L-caldesmon (Q8HYY3), Bos taurus

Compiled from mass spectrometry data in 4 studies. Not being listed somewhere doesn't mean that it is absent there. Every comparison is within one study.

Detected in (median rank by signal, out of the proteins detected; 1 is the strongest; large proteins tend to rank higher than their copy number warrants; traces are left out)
* kidney: no. 240 of 5200 (1 study)
* rumen epithelium: no. 390 of 3000 (1 study)
* arcuate nucleus: no. 500 of 4300 (1 study)
* cerebral cortex: no. 680 of 1200 (1 study)